# Thymine-DNA glycosylase (Tdg), Rattus norvegicus

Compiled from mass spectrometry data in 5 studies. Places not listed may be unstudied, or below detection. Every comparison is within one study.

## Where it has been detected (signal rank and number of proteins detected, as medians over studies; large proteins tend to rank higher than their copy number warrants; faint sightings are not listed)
* INS-1E cells; rank 3400 of 10000 (1 study)
* thymus; rank 2400 of 3800 (1 study)
* INS-1 cells; rank 3000 of 5000 (1 study)
* primitive heart tube; rank 3700 of 7100 (1 study)
* heart primordium; rank 4100 of 7200 (1 study)

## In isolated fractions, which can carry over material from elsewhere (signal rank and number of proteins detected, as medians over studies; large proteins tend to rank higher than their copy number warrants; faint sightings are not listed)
* INS-1E cells, cytoplasm; rank 2000 of 6800 (1 study)

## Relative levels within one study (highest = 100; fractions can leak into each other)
* fractions of INS-1E cells: cytoplasm 100, membranes 45, whole 44, nucleus 36

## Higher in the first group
* 3D spheroid culture vs 2D monolayer culture — primary cells from DMBA-induced mammary tumours of female Wistar rats, expanded in culture — 4.1× (n=5)

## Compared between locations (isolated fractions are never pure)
* cytoplasm vs total lysate — Rattus norvegicus INS-1E cells — 1.6× higher (n=3)